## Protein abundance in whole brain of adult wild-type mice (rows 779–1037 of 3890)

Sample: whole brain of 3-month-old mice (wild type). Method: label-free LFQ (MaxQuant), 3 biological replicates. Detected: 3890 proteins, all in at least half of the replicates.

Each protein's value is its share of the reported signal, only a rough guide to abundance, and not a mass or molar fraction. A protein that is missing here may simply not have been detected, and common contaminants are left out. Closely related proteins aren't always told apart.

| gene name | name | abundance (ppm) |
| --- | --- | --- |
| Arhgap1 | Rho GTPase-activating protein 1 | 230 |
| Gprin1 | G protein-regulated inducer of neurite outgrowth 1 | 230 |
| Nars1 | Asparagine--tRNA ligase, cytoplasmic | 230 |
| Ak3 | GTP:AMP phosphotransferase AK3, mitochondrial | 230 |
| Psma2 | Proteasome subunit alpha type-2 | 230 |
| Lypla2 | Acyl-protein thioesterase 2 | 230 |
| Adap1 | Protein Adap1 | 230 |
| Hibch | 3-hydroxyisobutyryl-CoA hydrolase, mitochondrial | 230 |
| H3-3a/H3-5 | Histone H3.3 | 230 |
| Prps1 | Ribose-phosphate pyrophosphokinase 1 | 230 |
| Sccpdh | Saccharopine dehydrogenase-like oxidoreductase | 230 |
| Cpe | Carboxypeptidase E | 230 |
| Purb | Transcriptional regulator protein Pur-beta | 230 |
| Cntnap2 | Contactin-associated protein-like 2 | 230 |
| Rpl7 | Large ribosomal subunit protein uL30 | 230 |
| Ass1 | Argininosuccinate synthase | 230 |
| Rps16 | Small ribosomal subunit protein uS9 | 230 |
| Rplp1 | Large ribosomal subunit protein P1 | 230 |
| Gng12 | Guanine nucleotide-binding protein G(I)/G(S)/G(O) subunit gamma-12 | 230 |
| Ube2o | (E3-independent) E2 ubiquitin-conjugating enzyme UBE2O | 230 |
| Rnh1 | Ribonuclease inhibitor | 230 |
| Psip1 | PC4 and SFRS1-interacting protein | 220 |
| Negr1 | Neuronal growth regulator 1 | 220 |
| Blmh | Bleomycin hydrolase | 220 |
| Sod1 | Superoxide dismutase [Cu-Zn] | 220 |
| Syngr1 | Synaptogyrin-1 | 220 |
| Paics | Bifunctional phosphoribosylaminoimidazole carboxylase/phosphoribosylaminoimidazole succinocarboxamide synthetase | 220 |
| Psmb1 | Proteasome subunit beta type-1 | 220 |
| Tprg1l | Tumor protein p63-regulated gene 1-like protein | 220 |
| Map2k4 | Dual specificity mitogen-activated protein kinase kinase 4 | 220 |
| Ahsa1 | Activator of 90 kDa heat shock protein ATPase homolog 1 | 220 |
| Atp1b3 | Sodium/potassium-transporting ATPase subunit beta-3 | 220 |
| Coro2b | Coronin-2B | 220 |
| Spr | Sepiapterin reductase | 220 |
| Ube2v2 | Ubiquitin-conjugating enzyme E2 variant 2 | 220 |
| Hagh | Hydroxyacylglutathione hydrolase, mitochondrial | 220 |
| Psmd11 | 26S proteasome non-ATPase regulatory subunit 11 | 220 |
| Septin4 | Septin-4 | 220 |
| Ndrg4 | Protein NDRG4 | 220 |
| Cab39 | Calcium-binding protein 39 | 220 |
| Msn | Moesin | 220 |
| Etfdh | Electron transfer flavoprotein-ubiquinone oxidoreductase, mitochondrial | 220 |
| Vamp1 | Vesicle-associated membrane protein 1 | 220 |
| Fkbp4 | Peptidyl-prolyl cis-trans isomerase FKBP4 | 220 |
| Dmtn | Dematin | 210 |
| Cops6 | COP9 signalosome complex subunit 6 | 210 |
| Atp8a1 | Phospholipid-transporting ATPase IA | 210 |
| Ryr2 | Ryanodine receptor 2 | 210 |
| Mtnd4 | NADH-ubiquinone oxidoreductase chain 4 | 210 |
| Git1 | ARF GTPase-activating protein GIT1 | 210 |
| Farp1 | FERM, ARHGEF and pleckstrin domain-containing protein 1 | 210 |
| Pgd | 6-phosphogluconate dehydrogenase, decarboxylating | 210 |
| Slc6a1 | Sodium- and chloride-dependent GABA transporter 1 | 210 |
| Ogt | UDP-N-acetylglucosamine--peptide N-acetylglucosaminyltransferase 110 kDa subunit | 210 |
| Ywhab | 14-3-3 protein beta/alpha | 210 |
| Hnrnpul2 | Heterogeneous nuclear ribonucleoprotein U-like protein 2 | 210 |
| Timm9 | Mitochondrial import inner membrane translocase subunit Tim9 | 210 |
| Nt5dc3 | 5'-nucleotidase domain-containing protein 3 | 210 |
| Epn1 | Epsin-1 | 210 |
| Celf2 | CUGBP Elav-like family member 2 | 210 |
| Ugp2 | UTP--glucose-1-phosphate uridylyltransferase | 210 |
| Rap2a/Rap2c | Ras-related protein Rap-2a | 210 |
| Cd200 | OX-2 membrane glycoprotein | 210 |
| Rpl12 | Large ribosomal subunit protein uL11 | 210 |
| Itpa | Inosine triphosphate pyrophosphatase | 210 |
| Lancl1 | Glutathione S-transferase LANCL1 | 210 |
| Rps19 | Small ribosomal subunit protein eS19 | 210 |
| Csnk2b | Casein kinase II subunit beta | 210 |
| Bsg | Basigin | 210 |
| Erc2 | ERC protein 2 | 210 |
| Arpc5l | Actin-related protein 2/3 complex subunit 5-like protein | 210 |
| Hnrnpa0 | Heterogeneous nuclear ribonucleoprotein A0 | 210 |
| Hnrnpc | Heterogeneous nuclear ribonucleoproteins C1/C2 | 210 |
| Anxa7 | Annexin A7 | 210 |
| Gspt1 | Eukaryotic peptide chain release factor GTP-binding subunit ERF3A | 210 |
| Cfl2 | Cofilin-2 | 200 |
| Myl6 | Myosin light polypeptide 6 | 200 |
| Aqp4 | Aquaporin-4 | 200 |
| Dbi | Acyl-CoA-binding protein | 200 |
| Ppfia3 | Liprin-alpha-3 | 200 |
| Fbxo2 | F-box only protein 2 | 200 |
| Sfxn1 | Sideroflexin-1 | 200 |
| Rpl5 | Large ribosomal subunit protein uL18 | 200 |
| Rpn2 | Dolichyl-diphosphooligosaccharide--protein glycosyltransferase subunit 2 | 200 |
| Rps13 | Small ribosomal subunit protein uS15 | 200 |
| Naxe | NAD(P)H-hydrate epimerase | 200 |
| Mgll | Monoglyceride lipase | 200 |
| Kif1a | Kinesin-like protein KIF1A | 200 |
| Gltp | Glycolipid transfer protein | 200 |
| Ppp1r1b | Protein phosphatase 1 regulatory subunit 1B | 200 |
| Ppib | Peptidyl-prolyl cis-trans isomerase B | 200 |
| Ddx6 | Probable ATP-dependent RNA helicase DDX6 | 200 |
| Agl | Protein Agl | 200 |
| Grb2 | Growth factor receptor-bound protein 2 | 200 |
| Mthfd1 | C-1-tetrahydrofolate synthase, cytoplasmic | 200 |
| Arfgap1 | ADP-ribosylation factor GTPase-activating protein 1 | 200 |
| Dnaja2 | DnaJ homolog subfamily A member 2 | 200 |
| Rcn2 | Reticulocalbin-2 | 200 |
| Aifm1 | Apoptosis-inducing factor 1, mitochondrial | 200 |
| Trim28 | Transcription intermediary factor 1-beta | 200 |
| Ppp1r9b | Neurabin-2 | 200 |
| Ngef | Ephexin-1 | 200 |
| G3bp2 | Ras GTPase-activating protein-binding protein 2 | 200 |
| Nme1 | Nucleoside diphosphate kinase A | 200 |
| Tsn | Translin | 200 |
| Uqcr10 | Cytochrome b-c1 complex subunit 9 | 200 |
| Pip4k2b | Phosphatidylinositol 5-phosphate 4-kinase type-2 beta | 200 |
| Ppp5c | Serine/threonine-protein phosphatase 5 | 190 |
| Slc32a1 | Vesicular inhibitory amino acid transporter | 190 |
| Acat2 | Acetyl-CoA acetyltransferase, cytosolic | 190 |
| Ppm1h | Protein phosphatase 1H | 190 |
| Pacs1 | Phosphofurin acidic cluster sorting protein 1 | 190 |
| Pcca | Propionyl-CoA carboxylase alpha chain, mitochondrial | 190 |
| Rps11 | Small ribosomal subunit protein uS17 | 190 |
| Ttyh1 | Protein tweety homolog 1 | 190 |
| Psmc5 | 26S proteasome regulatory subunit 8 | 190 |
| Prnp | Major prion protein | 190 |
| Cryab | Alpha-crystallin B chain | 190 |
| Ndufb3 | NADH dehydrogenase [ubiquinone] 1 beta subcomplex subunit 3 | 190 |
| Gpr158 | Metabotropic glycine receptor | 190 |
| Mcu | Calcium uniporter protein, mitochondrial | 190 |
| Hepacam | Hepatic and glial cell adhesion molecule | 190 |
| Txnl1 | Thioredoxin-like protein 1 | 190 |
| Ppm1e | Protein phosphatase 1E | 190 |
| Ppme1 | Protein phosphatase methylesterase 1 | 190 |
| G6pdx | Glucose-6-phosphate 1-dehydrogenase X | 190 |
| Rad23b | UV excision repair protein RAD23 homolog B | 190 |
| Gpd1l | Glycerol-3-phosphate dehydrogenase 1-like protein | 190 |
| Gmps | GMP synthase [glutamine-hydrolyzing] | 190 |
| Ctnnd2 | Catenin delta-2 | 190 |
| Dlg3 | Disks large homolog 3 | 190 |
| Lxn | Latexin | 190 |
| Psmb3 | Proteasome subunit beta type-3 | 190 |
| Ap3m2 | AP-3 complex subunit mu-2 | 190 |
| Lgalsl | Galectin-related protein | 190 |
| Lin7a | Protein lin-7 homolog A | 190 |
| Psmc2 | 26S proteasome regulatory subunit 7 | 190 |
| Sncg | Gamma-synuclein | 190 |
| Rogdi | Protein rogdi homolog | 190 |
| Cul5 | Cullin-5 | 180 |
| Psmd13 | 26S proteasome non-ATPase regulatory subunit 13 | 180 |
| Psmc4 | 26S proteasome regulatory subunit 6B | 180 |
| Rpl10/Rpl10l | Large ribosomal subunit protein uL16 | 180 |
| Ap1g1 | AP-1 complex subunit gamma-1 | 180 |
| Naxd | ATP-dependent (S)-NAD(P)H-hydrate dehydratase | 180 |
| Dnajc5 | DnaJ homolog subfamily C member 5 | 180 |
| Akr1b10 | MCG142264, isoform CRA_b | 180 |
| Isoc2a | Isochorismatase domain-containing protein 2A | 180 |
| Psmc1 | 26S proteasome regulatory subunit 4 | 180 |
| Bphl | Serine hydrolase BPHL | 180 |
| Psmd5 | 26S proteasome non-ATPase regulatory subunit 5 | 180 |
| Psmd3 | 26S proteasome non-ATPase regulatory subunit 3 | 180 |
| Hacd3 | Very-long-chain (3R)-3-hydroxyacyl-CoA dehydratase 3 | 180 |
| Dnpep | Aspartyl aminopeptidase | 180 |
| Rpl10a | Large ribosomal subunit protein uL1 | 180 |
| Psmd7 | 26S proteasome non-ATPase regulatory subunit 7 | 180 |
| Ncs1 | Neuronal calcium sensor 1 | 180 |
| Acad9 | Complex I assembly factor ACAD9, mitochondrial | 180 |
| Ak4 | Adenylate kinase 4, mitochondrial | 180 |
| Ahcyl2 | Putative adenosylhomocysteinase 3 | 180 |
| Dnaja1 | DnaJ homolog subfamily A member 1 | 180 |
| Ube2l3 | Ubiquitin-conjugating enzyme E2 L3 | 180 |
| Fahd2a | Oxaloacetate tautomerase Fahd2a, mitochondrial | 180 |
| Arhgef2 | Rho guanine nucleotide exchange factor 2 | 180 |
| Ndufab1 | Acyl carrier protein, mitochondrial | 180 |
| Trio | Triple functional domain protein | 180 |
| Cst3 | Cystatin-C | 180 |
| Serpinb6 | Serpin B6 | 180 |
| Rps2 | Small ribosomal subunit protein uS5 | 180 |
| Psmc6 | 26S proteasome regulatory subunit 10B | 180 |
| Khsrp | Far upstream element-binding protein 2 | 180 |
| Osbpl1a | Oxysterol-binding protein-related protein 1 | 170 |
| Prrt2 | Proline-rich transmembrane protein 2 | 170 |
| Strap | Serine-threonine kinase receptor-associated protein | 170 |
| Endod1 | Endonuclease domain-containing 1 protein | 170 |
| Arf5 | ADP-ribosylation factor 5 | 170 |
| Gars1 | Glycine--tRNA ligase | 170 |
| H2az2/H2az1 | Histone H2A.V | 170 |
| Abhd12 | Lysophosphatidylserine lipase ABHD12 | 170 |
| Septin9 | Septin-9 | 170 |
| Cox7a2 | Cytochrome c oxidase subunit 7A2, mitochondrial | 170 |
| Appl1 | DCC-interacting protein 13-alpha | 170 |
| Eef1d | Elongation factor 1-delta | 170 |
| Adam23 | Disintegrin and metalloproteinase domain-containing protein 23 | 170 |
| Nap1l4 | Nucleosome assembly protein 1-like 4 | 170 |
| Slc2a3 | Solute carrier family 2, facilitated glucose transporter member 3 | 170 |
| Necap1 | Adaptin ear-binding coat-associated protein 1 | 170 |
| Aco1 | Cytoplasmic aconitate hydratase | 170 |
| Ubqln1 | Ubiquilin-1 | 170 |
| Rab1b | Ras-related protein Rab-1B | 170 |
| Picalm | Phosphatidylinositol-binding clathrin assembly protein | 170 |
| Thop1 | Thimet oligopeptidase | 170 |
| Diras2 | GTP-binding protein Di-Ras2 | 170 |
| Pex5l | PEX5-related protein | 170 |
| Pcdh1 | Protein Pcdh1 | 170 |
| Anks1b | Ankyrin repeat and sterile alpha motif domain-containing protein 1B | 170 |
| Rpl15 | Large ribosomal subunit protein eL15 | 170 |
| Epdr1 | Mammalian ependymin-related protein 1 | 170 |
| Twf2 | Twinfilin-2 | 170 |
| Rasal1 | RasGAP-activating-like protein 1 | 170 |
| Omg | Oligodendrocyte-myelin glycoprotein | 170 |
| Ptprd | Receptor-type tyrosine-protein phosphatase delta | 170 |
| Agk | Acylglycerol kinase, mitochondrial | 170 |
| Mapk3 | Mitogen-activated protein kinase 3 | 170 |
| Vps29 | Vacuolar protein sorting-associated protein 29 | 170 |
| Hdgfl3 | Hepatoma-derived growth factor-related protein 3 | 170 |
| Vps26b | Vacuolar protein sorting-associated protein 26B | 170 |
| Tln1 | Talin-1 | 170 |
| Scamp1 | Secretory carrier-associated membrane protein 1 | 160 |
| Eci1 | Enoyl-CoA delta isomerase 1, mitochondrial | 160 |
| Impact | Protein IMPACT | 160 |
| Kbtbd11 | Kelch repeat and BTB domain-containing protein 11 | 160 |
| Rps18 | Small ribosomal subunit protein uS13 | 160 |
| Crk | Adapter molecule crk | 160 |
| Pgp | Glycerol-3-phosphate phosphatase | 160 |
| Ptk2b | Protein-tyrosine kinase 2-beta | 160 |
| Nebl | LIM zinc-binding domain-containing Nebulette | 160 |
| Rap1gap | Rap1 GTPase-activating protein 1 | 160 |
| Scg2 | Secretogranin-2 | 160 |
| Gsk3b | Glycogen synthase kinase-3 beta | 160 |
| Gsn | Gelsolin | 160 |
| Maoa | Amine oxidase [flavin-containing] A | 160 |
| Dynlrb1 | Dynein light chain roadblock-type 1 | 160 |
| Rps10 | Small ribosomal subunit protein eS10 | 160 |
| Rbmxl1 | RNA binding motif protein, X-linked-like-1 | 160 |
| Prdx4 | Peroxiredoxin-4 | 160 |
| Ubqln2 | Ubiquilin-2 | 160 |
| Rhog | Rho-related GTP-binding protein RhoG | 160 |
| Snd1 | Staphylococcal nuclease domain-containing protein 1 | 160 |
| Nudc | Nuclear migration protein nudC | 160 |
| Usp14 | Ubiquitin carboxyl-terminal hydrolase 14 | 160 |
| Myef2 | Myelin expression factor 2 | 160 |
| Sugt1 | Protein SGT1 homolog | 160 |
| Rab35 | Ras-related protein Rab-35 | 160 |
| Nutf2 | Nuclear transport factor 2 | 160 |
| Gabrb2 | Gamma-aminobutyric acid receptor subunit beta-2 | 160 |
| Gng3 | Guanine nucleotide-binding protein G(I)/G(S)/G(O) subunit gamma-3 | 160 |
| Lmnb2 | Lamin-B2 | 160 |
| Inpp5a | Inositol polyphosphate-5-phosphatase A | 160 |
| Myo6 | Unconventional myosin-VI | 160 |
| Nrxn1 | Neurexin-1 | 160 |
| Cntn2 | Contactin-2 | 160 |
| App | Amyloid-beta precursor protein | 160 |
| Relch | RAB11-binding protein RELCH | 160 |
| Vars1 | Valine--tRNA ligase | 160 |
| Gnb4 | Guanine nucleotide-binding protein subunit beta-4 | 160 |
| Gna11 | Guanine nucleotide-binding protein subunit alpha-11 | 160 |
| Prepl | Prolyl endopeptidase-like | 160 |
| Ipo5 | Importin-5 | 160 |
| Kcna2 | Potassium voltage-gated channel subfamily A member 2 | 160 |
| Aspa | Aspartoacylase | 160 |
| Srr | Serine racemase | 160 |
| Psmc3 | 26S proteasome regulatory subunit 6A | 160 |
| Cacybp | Calcyclin-binding protein | 160 |
| Sh3bgrl3 | SH3 domain-binding glutamic acid-rich-like protein 3 | 160 |
| Psmb2 | Proteasome subunit beta type-2 | 150 |
| Rps20 | Small ribosomal subunit protein uS10 | 150 |
| Acot9/Acot10 | Acyl-coenzyme A thioesterase 9, mitochondrial | 150 |
| Plcxd3 | PI-PLC X domain-containing protein 3 | 150 |